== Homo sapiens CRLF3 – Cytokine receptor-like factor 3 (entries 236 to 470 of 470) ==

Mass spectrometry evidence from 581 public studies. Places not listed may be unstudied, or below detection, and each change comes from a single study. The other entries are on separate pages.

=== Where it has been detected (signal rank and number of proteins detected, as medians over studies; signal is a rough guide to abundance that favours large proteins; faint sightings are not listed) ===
- vertebra bone marrow; no. 3300 of 5400 (1 study)
- SK-MEL-239 cells; no. 3000 of 4700 (1 study)
- luminal progenitor cells; no. 3400 of 5800 (1 study)
- microglia; no. 3800 of 7200 (1 study)
- liver; no. 3700 of 7000 (3 studies, 2400 to 4600)
- OCI-AML2 cells; no. 3500 of 6100 (1 study)
- cancer cell lines; no. 3700 of 6900 (2 studies, 3500 to 3900)
- GP2d cells; no. 3700 of 6700 (1 study)
- PLB-985 cells; no. 3400 of 5900 (1 study)
- A549-ACE2 cells; no. 3500 of 6000 (2 studies, 3300 to 3600)
- brain microvascular endothelial cells; no. 3600 of 6500 (2 studies, 3400 to 3800)
- pelvis bone marrow; no. 3300 of 5500 (1 study)
- HL-60 cells; no. 3300 of 5500 (2 studies, 3000 to 3700)
- dermal fibroblasts; no. 3400 of 5800 (3 studies, 2900 to 3900)
- Panc 10.05 cells; no. 3300 of 5500 (1 study)
- SKM-1 cells; no. 3500 of 6000 (1 study)
- H441 cells; no. 4000 of 7700 (2 studies, 3900 to 4100)
- DU145 cells; no. 3600 of 6200 (2 studies, 3300 to 3900)
- liver metastasis; no. 3800 of 7000 (1 study)
- EGI-1 cells; no. 3500 of 5800 (1 study)
- MOLM-13 cells; no. 4000 of 7600 (2 studies, 3000 to 4900)
- NCI-H1568 cells; no. 3900 of 7200 (1 study)
- MV4-11 cells; no. 3900 of 7400 (3 studies, 3700 to 5700)
- telencephalic organoids; no. 3500 of 5900 (1 study)
- LNCaP cells; no. 3700 of 6400 (2 studies, 3300 to 4100)
- A1847 cells; no. 3100 of 4400 (1 study)
- A549-hACE2 cells (Homo sapiens with Severe acute respiratory syndrome coronavirus 2); no. 3800 of 6700 (1 study)
- fibroblasts; no. 4000 of 7300 (3 studies, 3200 to 5100)
- articular chondrocytes; no. 3900 of 7200 (1 study)
- Huh7 cells (Homo sapiens with Severe acute respiratory syndrome coronavirus 2); no. 4000 of 7600 (1 study)
- Flp-In T-REx 293 cells; no. 4200 of 8300 (1 study)
- HFFF-TERT fibroblasts (Homo sapiens with Human betaherpesvirus 5); no. 4100 of 7800 (1 study)
- trophoblast stem cells; no. 3400 of 5200 (2 studies, 2800 to 4000)
- 22Rv1 cells; no. 3700 of 6300 (2 studies, 3700 to 3800)
- jejunal enteroids; no. 3900 of 6700 (1 study)
- THP-1 macrophages; no. 3500 of 5500 (5 studies, 3200 to 4600)
- mesenchymal stem cells; no. 4100 of 7500 (1 study)
- fibroblasts (Homo sapiens with Murine respirovirus); no. 4000 of 7300 (1 study)
- esophagus; no. 3700 of 6000 (1 study)
- A-498 cells; no. 4100 of 7400 (1 study)
- HCCLM3 cells; no. 3600 of 5800 (1 study)
- liver sinusoidal endothelial cells; no. 3900 of 6800 (1 study)
- HT-1080 cells; no. 3400 of 5000 (3 studies, 2600 to 3400)
- colorectal tumor; no. 4300 of 8000 (2 studies, 3400 to 5100)
- SUM159PT cells; no. 3800 of 6400 (3 studies, 3600 to 4500)
- OVCAR-8 cells; no. 3800 of 6300 (2 studies, 3700 to 3900)
- bronchial epithelial cells; no. 3500 of 5500 (1 study)
- keratinocytes; no. 3400 of 4900 (1 study)
- LS1034 cells; no. 4300 of 7900 (1 study)
- PL-21 cells; no. 3600 of 5700 (1 study)
- Hs 578T cells; no. 3600 of 5500 (1 study)
- KM12C cells; no. 4000 of 6800 (1 study)
- MFM223 and MDA-MB-231 cells; no. 4000 of 6900 (1 study)
- A549-hACE2 cells; no. 4000 of 6700 (1 study)
- Calu-3 cells (Homo sapiens with Severe acute respiratory syndrome coronavirus 2); no. 4200 of 7400 (2 studies, 3900 to 4400)
- SW480 cells; no. 4300 of 7900 (5 studies, 1400 to 5800)
- HAP1 cells; no. 4100 of 7200 (8 studies, middle half 3700 to 4800)
- NCI-H929 cells; no. 4500 of 8500 (1 study)
- A673 cells; no. 3900 of 6300 (1 study)
- BJ-5ta cells; no. 3900 of 6400 (1 study)
- neural progenitor cells; no. 3700 of 5700 (1 study)
- pancreatic tumor; no. 4500 of 8200 (2 studies, 3800 to 5100)
- EBC-1 cells; no. 4100 of 7100 (1 study)
- OCI-AML3 cells; no. 3800 of 6000 (1 study)
- 1BR3-hTERT cells; no. 4200 of 7400 (1 study)
- colorectal cancer organoids; no. 4000 of 6400 (1 study)
- MCF-7 cells; no. 4400 of 7800 (7 studies, 3400 to 6000)
- OECM-1 cells; no. 4100 of 6700 (1 study)
- A2780 cells; no. 4300 of 7600 (2 studies, 3400 to 5300)
- HUVEC; no. 4600 of 8500 (3 studies, 3600 to 5300)
- cultured breast cell line; no. 4200 of 6900 (1 study)
- A549 cells (Homo sapiens with Severe acute respiratory syndrome coronavirus 2); no. 3700 of 5500 (2 studies, 2300 to 5100)
- embryonic stem cells; no. 4500 of 8100 (4 studies, 3800 to 4900)
- testis; no. 3800 of 5700 (1 study)
- breast; no. 4100 of 6600 (2 studies, 3900 to 4200)
- jejunal mucosa; no. 4000 of 6400 (1 study)
- cancer-associated fibroblasts; no. 4000 of 6400 (1 study)
- A549 cells (Homo sapiens with Influenza B virus); no. 3700 of 5300 (1 study)
- differentiated neural progenitor cells; no. 3900 of 5900 (1 study)
- UT-7 cells; no. 3900 of 5900 (1 study)
- EA.hy926 cells; no. 4500 of 7900 (2 studies, 4000 to 5000)
- Ewing sarcoma cells; no. 4400 of 7300 (1 study)
- U-87 MG cells; no. 4500 of 7900 (2 studies, 3900 to 5200)
- Calu-3 cells; no. 4400 of 7400 (1 study)
- double-positive cells; no. 3900 of 5800 (1 study)
- Mono-Mac-6 cells; no. 4000 of 6000 (1 study)
- lung endothelial cells; no. 4800 of 8500 (1 study)
- IMR-90 cells; no. 4500 of 7500 (1 study)
- MCF10A cells; no. 4500 of 7400 (3 studies, 3100 to 5000)
- cardiac endothelial cells; no. 4800 of 8400 (1 study)
- embryoid bodies; no. 4400 of 7200 (1 study)
- SNU-C5 cells (Homo sapiens with Escherichia coli); no. 5000 of 9100 (1 study)
- stem cell-derived cerebral organoids; no. 3900 of 5600 (1 study)
- tumor pericytes; no. 3900 of 5600 (1 study)
- induced neurons; no. 4600 of 7600 (3 studies, 3100 to 5700)
- MD55A3 cells; no. 4600 of 7700 (1 study)
- hESC-derived organoids; no. 4400 of 7200 (1 study)
- endothelial colony forming cells; no. 4800 of 8300 (1 study)
- MEL202 R625G-DEG cells; no. 4700 of 7900 (1 study)
- SNU-C5 cells; no. 4700 of 8000 (1 study)
- MDA-MB-468 cells; no. 5000 of 8800 (2 studies, 4600 to 5300)
- brain endothelial cells; no. 4900 of 8500 (1 study)
- HFFF2 cells (Homo sapiens with Human betaherpesvirus 5); no. 4400 of 6800 (1 study)
- cervical squamous cell carcinoma cells; no. 4300 of 6300 (1 study)
- kidney endothelial cells; no. 4900 of 8500 (1 study)
- HT-29 cells; no. 5100 of 9100 (3 studies, 3700 to 5800)
- white matter; no. 4500 of 6900 (1 study)
- medulloblastoma tumor; no. 4900 of 8300 (1 study)
- pancreatic neuroendocrine neoplasm; no. 4500 of 7000 (1 study)
- Hep3B2.1-7 cells; no. 4500 of 6600 (1 study)
- LPS141 cells; no. 4500 of 6600 (1 study)
- blood outgrowth endothelial cells; no. 5000 of 8300 (1 study)
- WM239A cells; no. 4700 of 7200 (1 study)
- THP-1 macrophages (Homo sapiens with Vaccinia virus); no. 4700 of 7200 (1 study)
- A549 cells (Homo sapiens with Simian adenovirus Y25 with Severe acute respiratory syndrome coronavirus 2); no. 4400 of 6400 (1 study)
- foreskin fibroblasts; no. 5300 of 9000 (1 study)
- aortic endothelial cells; no. 5200 of 8600 (1 study)
- KYSE-270 cells; no. 5100 of 8300 (1 study)
- fibroblasts (Homo sapiens with human cytomegalovirus); no. 4600 of 6600 (1 study)
- iPSC-derived midbrain progenitor cells; no. 4600 of 6700 (1 study)
- head and neck squamous cell carcinoma tumor; no. 5400 of 9200 (1 study)
- SK-N-BE(2) cells; no. 5000 of 7600 (1 study)
- kidney tubular epithelial cells; no. 5600 of 9200 (1 study)
- OV81.2 cells; no. 4900 of 7200 (1 study)
- liver endothelial cells; no. 5400 of 8400 (1 study)
- BT-20 cells; no. 5300 of 8100 (1 study)
- cholangiocytes; no. 5200 of 7500 (1 study)
- HepG2 cells; no. 5400 of 8000 (6 studies, 3900 to 5900)
- COR-L24 cells; no. 5600 of 8500 (1 study)
- mammary xenograft tumor (Homo sapiens with Mus musculus); no. 5600 of 8100 (1 study)
- Mast97 cells; no. 5800 of 8700 (1 study)

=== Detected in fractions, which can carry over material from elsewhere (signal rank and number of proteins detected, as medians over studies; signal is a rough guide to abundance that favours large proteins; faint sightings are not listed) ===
- neutrophils, cytosol; no. 400 of 1500 (1 study)
- Jurkat cells, extracellular vesicles; no. 850 of 4600 (1 study)

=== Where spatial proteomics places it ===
- cytosol; U2OS cells, Flp-In 293 cells, SGBS preadipocytes, CFBE41o- cells, A549 cells

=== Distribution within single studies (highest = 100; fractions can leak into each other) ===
- haematopoietic and lymphoid cancer cell lines 100, kidney cancer cell lines 38, urinary tract cancer cells 36, soft tissue cancer cell lines 35, down to autonomic ganglia cancer cell lines 18
- SK-BR-3 cells 100, HCC1954 cells 91, LCC2 cells 78, HCC1937 cells 65, down to HCC1187 cells 51
- HCC38 cells 100, SUM149PT cells 51, T47D cells 48, BT-20 cells 48, down to MCF7 cells 31
- HCC1599 cells 100, MDA-MB-231 cells 89, HCC1937 cells 69, MDA-MB-468 cells 67, down to SUM185PE cells 51
- Kupffer cells 100, liver sinusoidal endothelial cells 22, hepatic stellate cells 8
- RKO cells 100, induced pluripotent stem cells 57, HT-29 cells 34
- KG-1 cells 100, RS4;11 cells 96, KG-1a cells 94, SD-1 cells 77, down to THP-1 cells 21
- A375 cells 100, SK-MEL-1 cells 94, G-361 cells 78, SK-MEL-3 cells 57, down to SH-4 cells 38
- TALL-104 cells 100, COG-LL-355h cells 88, COG-LL-394h cells 74, NALL-1 cells 69, down to REH cells 37
- Jurkat cells 100, HEK293T cells 49, CAL-33 cells 40, SK-N-AS cells 30
- HCT116 cells 100, U2OS cells 58, HEK293T cells 56, RPE1 cells 39
- HLE cells 100, HLF cells 92, HuH-1 cells 64, PLC/PRF/5 cells 58, down to HepG2 cells 17
- K562 cells 100, Jurkat cells 86, NCI-H1975 cells 46, NCI-H2030 cells 44, down to MCF7 cells 16
- PANC-1 cells 100, SW1990 cells 61, Panc 10.05 cells 51, MIA PaCa-2 cells 23, down to HPAC cells 16
- HLE cells 100, HLF cells 91, HuH-1 cells 64, PLC/PRF/5 cells 58, down to HepG2 cells 17
- reticulocytes 100, red blood cells 99, bone marrow reticulocytes 37
- fractions of neural stem cells: cytosol 100, whole 89, nucleus 28
- MOLM-16 cells 100, K562 cells 90, NOMO-1 cells 37

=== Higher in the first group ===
- ITM2B knockdown vs control [migrasomes purified from human 786-O renal carcinoma cells]: 1.7x (n=3)
- SARS-CoV infection vs mock, both vehicle-treated [primary normal human bronchial epithelial cells (NHBE) grown in culture]: 1.6x (n=6)
- SARS-CoV-2 infection (24 h) vs mock [human Calu-3 cells]: 1.5x (n=3)
- late basophilic stage vs proerythroblast/early basophilic stage [FACS-sorted erythroid cells from in vitro differentiation of human CD34+ hematopoietic stem and progenitor cells]: 1.6x (n=4)
- polychromatophilic stage vs late basophilic stage [FACS-sorted erythroid cells from in vitro differentiation of human CD34+ hematopoietic stem and progenitor cells]: 1.5x (n=4)
- neoplastic parenchyma vs histologically healthy acinar parenchyma [microdissected parenchymal regions of pancreas from pancreatic ductal adenocarcinoma patients]: 3.5x (n=9)
- 5 µM FRB44 vs untreated [patient-derived GNS166 glioma stem cells cultured as adherent neural stem cell cultures]: 1.7x (n=4)
- day 11 vs day 7 of culture [human hematopoietic stem cells cultured ex vivo]: 2.7x (n=4)
- sodium butyrate (0.5 mM, 5 days) vs undifferentiated [human HL-60 clone 15 cells]: 1.7x (n=4)
- sodium butyrate plus IL-5 (5 days) vs undifferentiated [human HL-60 clone 15 cells]: 1.8x (n=4)
- day 1 vs day 0 of neuronal differentiation [H9 human embryonic stem cells differentiating into induced neurons by NGN2 induction]: 1.5x (n=2)
- day 2 vs day 0 of neuronal differentiation [H9 human embryonic stem cells differentiating into induced neurons by NGN2 induction]: 1.5x (n=2)
- ATG12 knockout vs wild type [human H9 embryonic stem cell-derived induced neurons at day 20 of differentiation]: 1.3x (n=4)
- chronic BRAF-inhibitor resistant vs parental, both DMSO-treated [human K029A melanoma cells]: 1.6x (n=3)
- ATP6V1E1 knockdown vs non-targeting control [lysosomes isolated by Lyso-IP from human K562 CRISPRi cells (total lysosomal extract)]: 1.3x (n=3)
- differentiation day 3 (72 h) vs proliferating myoblasts (day -1) [immortalized human KM155C25 skeletal muscle satellite cells]: 1.3x (n=3)
- differentiation day 4 (96 h) vs proliferating myoblasts (day -1) [immortalized human KM155C25 skeletal muscle satellite cells]: 1.4x (n=3)
- lymphocyte-rich hepatocellular carcinoma vs adjacent normal tissue [formalin-fixed paraffin-embedded liver tissue from patients with hepatocellular carcinoma]: 3.2x (n=13)
- long-term estrogen-deprived (LTED) vs parental, both serum-starved and unstimulated [human MCF7 breast cancer cells]: 1.5x (n=3)
- ONECUT2 induction with doxycycline vs uninduced [human NCI-H510 small cell lung cancer cells with doxycycline-inducible ONECUT2]: 1.8x (n=4)
- day 120 vs day 40 in hSYN1::dTomato+ neurons [hSYN1::dTomato-positive cells FACS-sorted from telencephalic organoids grown from human H9 dual reporter stem cells]: 1.4x (n=3)
- 12 h after enzymatic dissociation vs undissociated monolayer [human induced pluripotent stem cell-derived retinal pigment epithelium monolayers]: 1.3x (n=3)
- 48 h after enzymatic dissociation vs undissociated monolayer [human induced pluripotent stem cell-derived retinal pigment epithelium monolayers]: 1.3x (n=3)
- FT671 vs DMSO, undifferentiated [human SH-SY5Y neuroblastoma cells]: 1.6x (n=3)
- 2 days after wounding vs 1 day after wounding [full-thickness skin biopsies from leg wounds of healthy older adults]: 1.8x (n=14)
- 7 days after wounding vs 1 day after wounding [full-thickness skin biopsies from leg wounds of healthy older adults]: 1.5x (n=14)
- periprosthetic joint infection vs non-infectious arthroplasty failure [sonicate fluid from arthroplasty components removed at revision surgery from people]: 5.4x (n=24)
- MZ1-resistant vs parental [human SUM159 breast cancer cells]: 1.6x (n=4)
- PMA-differentiated M0 macrophages vs undifferentiated THP-1 monocytes [PMA-differentiated human THP-1 macrophages vs human THP-1 cells]: 1.6x (n=3)
- type B3 thymoma vs type A thymoma [human thymus tissue]: 2.8x (n=5)
- reconditioning with whole blood vs decellularized [tissue-engineered human veins]: 1.8x (n=15)
- etoposide-resistant WERI-ETOR vs parental WERI-RB1 [human WERI-RB1 retinoblastoma cells]: 3.5x (n=5)

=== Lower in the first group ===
- adrenocortical tumour vs normal adrenal tissue [adrenal gland tissue from children]: 1.5x (n=32)
- EBV infection (2 days) vs uninfected [primary B cells isolated from human peripheral blood and cultured]: 1.6x (n=3)
- EBV infection (4 days) vs uninfected [primary B cells isolated from human peripheral blood and cultured]: 2.8x (n=3)
- EBV infection (7 days) vs uninfected [primary B cells isolated from human peripheral blood and cultured]: 3.3x (n=3)
- EBV infection (14 days) vs uninfected [primary B cells isolated from human peripheral blood and cultured]: 3.7x (n=3)
- EBV infection (28 days) vs uninfected [primary B cells isolated from human peripheral blood and cultured]: 3.4x (n=3)
- bone marrow (immature) reticulocytes vs circulating reticulocytes [human bone marrow reticulocytes vs human circulating reticulocytes isolated from peripheral blood]: 2.8x (n=4)
- DZNep vs vehicle, SARS-CoV infected [primary normal human bronchial epithelial cells (NHBE) grown in culture]: 2x (n=6)
- cortical organoids (IDMA medium) vs undifferentiated iPSCs [10-week cortical organoids differentiated from human induced pluripotent stem cells vs human induced pluripotent stem cells (UCLiOO017-A-1 line)]: 6.8x (n=3)
- cortical organoids (BrainPhys medium) vs undifferentiated iPSCs [10-week cortical organoids differentiated from human induced pluripotent stem cells vs human induced pluripotent stem cells (UCLiOO017-A-1 line)]: 8x (n=3)
- STM METTL3 inhibitor vs DMSO [cultured human cells]: 1.3x (n=4)
- YRDC knockdown vs control knockdown, both in high threonine medium [human GSC456 glioblastoma stem cells]: 1.4x (n=4)
- induced hepatocytes vs iPSCs, both control [induced hepatocytes differentiated from human iPSCs in culture vs human induced pluripotent stem cells]: quantified only in iPSC control (n=5)
- Ngn2-induced neurons (18 days) vs hiPSCs [human hiPSC-derived Ngn2-induced neurons vs human hiPSCs]: 2.1x (n=2)
- day 12 vs day 0 of neuronal differentiation [H9 human embryonic stem cells differentiating into induced neurons by NGN2 induction]: 1.4x (n=2)
- day 7 of neuronal differentiation vs undifferentiated iPSCs [human KOLF2.1J iPSCs differentiated into neurons in culture]: 1.7x (n=5)
- day 10 of neuronal differentiation vs undifferentiated iPSCs [human KOLF2.1J iPSCs differentiated into neurons in culture]: 1.8x (n=5)
- day 14 of neuronal differentiation vs undifferentiated iPSCs [human KOLF2.1J iPSCs differentiated into neurons in culture]: 2.2x (n=5)
- day 21 of neuronal differentiation vs undifferentiated iPSCs [human KOLF2.1J iPSCs differentiated into neurons in culture]: 3.5x (n=5)
- day 28 of neuronal differentiation vs undifferentiated iPSCs [human KOLF2.1J iPSCs differentiated into neurons in culture]: 4.2x (n=5)
- day 7 of differentiation vs day 0 iPSCs [human Ff-I01 iPSCs differentiated into hepatocyte-like cells in 2D culture]: 1.3x (n=3)
- day 9 of differentiation vs day 0 iPSCs [human Ff-I01 iPSCs differentiated into hepatocyte-like cells in 2D culture]: 1.3x (n=3)
- day 11 of differentiation vs day 0 iPSCs [human Ff-I01 iPSCs differentiated into hepatocyte-like cells in 2D culture]: 2.1x (n=3)
- day 13 of differentiation vs day 0 iPSCs [human Ff-I01 iPSCs differentiated into hepatocyte-like cells in 2D culture]: 2.5x (n=3); this study has 2 more such comparisons
- apical-out suspension culture vs Matrigel culture, both in differentiation medium for 6 days [human jejunal enteroids derived from adult stem cells]: 3.2x (n=4)
- imatinib-resistant ImR vs parental K562, both drug-free [human K562 chronic myeloid leukemia cells and their imatinib-resistant derivative ImR]: 1.4x (n=4)
- M1 macrophages vs monocytes [monocyte-derived myeloid cells from healthy human blood donors vs monocytes from healthy human blood donors]: 2.5x (n=3)
- M2 macrophages vs monocytes [monocyte-derived myeloid cells from healthy human blood donors vs monocytes from healthy human blood donors]: 3.1x (n=3)
- palbociclib (7 days) vs DMSO, in serum-containing medium [human MDA-MB-231 breast cancer cells]: 1.4x (n=2)
- 500 nM brequinar (7 days) vs DMSO [human PaTu-8902 pancreatic cancer cells]: 1.3x (n=3)
- PC3 prostate cancer cells vs benign RWPE-1 cells, both in MEM [human PC3 prostate cancer cells vs human RWPE-1 benign prostate epithelial cells]: 2.2x (n=3)
- day 8 vs day 0 of neuronal induction, 2D culture [human ReNcell neural stem cells differentiated into neurons]: 1.4x (n=2)
- day 18 vs day 0 of neuronal induction, 2D culture [human ReNcell neural stem cells differentiated into neurons]: 1.7x (n=2)
- temozolomide for 6 days vs untreated [human U251 glioblastoma cells under continuous temozolomide treatment]: 1.7x (n=5)

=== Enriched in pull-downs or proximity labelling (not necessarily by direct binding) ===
- ARNTL pull-down vs IgG, enzalutamide-resistant 42D cells [RIME pull-downs from human 42D enzalutamide-resistant prostate cancer cells]: quantified only in ARNTL 42D (n=4)

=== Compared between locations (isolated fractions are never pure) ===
- MAIT cells vs non-MAIT CD3+ T cells [FACS-sorted T cell populations from peripheral blood of healthy adult volunteers]: 1.8x lower (n=3)
- MAIT cells vs non-MAIT CD8+ T cells [FACS-sorted T cell populations from peripheral blood of healthy adult volunteers]: 2x lower (n=3)
- nucleus vs cytosol, resting cells [Homo sapiens CD4+ T cells]: 4.7x lower (n=3)
- membrane/organelle fraction vs cytosol, resting cells [Homo sapiens CD4+ T cells]: 3.9x lower (n=3)
- HCT116 vs HCT15 cells, both with BSA vehicle [Homo sapiens]: 2.5x higher (n=6)
- nuclear fraction vs cytoplasmic fraction [Homo sapiens HEK293F cells]: 3x lower (n=4)
- HepG2 cells vs PH5CH hepatocytes [Homo sapiens]: 2.6x lower (n=3)
- HLE cells vs PH5CH hepatocytes [Homo sapiens]: 2.2x higher (n=3)
- HT-29 cells vs iPSCs [Homo sapiens]: 1.7x lower (n=3)
- low-density vs normal-density neutrophils, both from G-CSF-treated donors [Homo sapiens]: 1.8x lower (n=6)
- low-density vs normal-density neutrophils, both after surgery [Homo sapiens]: 2.5x lower (n=4)
- monocytes vs CD8+ T cells [Homo sapiens]: 1.9x lower (n=4)
- nucleus vs whole cell input [human neural stem cells]: 2.7x lower (n=4)
- nucleus vs cytosol [human neural stem cells]: 3.2x lower (n=4)
- regulatory T cells vs conventional CD4+ T cells [Homo sapiens]: 1.5x lower (n=3)
- RKO cells vs iPSCs [Homo sapiens]: 1.7x higher (n=3)